Glucosyl 2,3-dihydroxy-2-methylbutanoic acid

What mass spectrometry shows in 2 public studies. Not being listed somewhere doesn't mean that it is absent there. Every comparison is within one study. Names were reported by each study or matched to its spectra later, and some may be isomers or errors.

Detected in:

- fruit (Eriobotrya japonica) [1 study]
- fruit (Prunus armeniaca) [1 study]

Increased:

- white-fleshed vs orange-fleshed cultivars, in fruit flesh of loquat cultivars: 7.3× (n=7)